== ZMO1648 (Type-5 uracil-DNA glycosylase) in Zymomonas mobilis ==

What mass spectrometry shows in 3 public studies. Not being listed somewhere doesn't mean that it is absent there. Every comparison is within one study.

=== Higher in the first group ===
- oxygen exposure for 60 min vs anaerobic time zero [Zymomonas mobilis ZM4 cultures in minimal glucose medium]: 1.6x (n=3)
- oxygen exposure for 120 min vs anaerobic time zero [Zymomonas mobilis ZM4 cultures in minimal glucose medium]: 2.3x (n=3)
- aerobic vs anaerobic growth, rich medium, growth phase [Zymomonas mobilis ZM4 cells grown in rich medium with glucose]: 2.6x (n=3)
- aerobic vs anaerobic growth, rich medium, stationary phase [Zymomonas mobilis ZM4 cells grown in rich medium with glucose]: 2.2x (n=3)

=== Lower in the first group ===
- sucrose-adapted growth vs glucose growth [cell pellets of Zymomonas mobilis ZM4 expressing Caulobacter crescentus glycosyl hydrolase GH3]: 1.6x (n=3)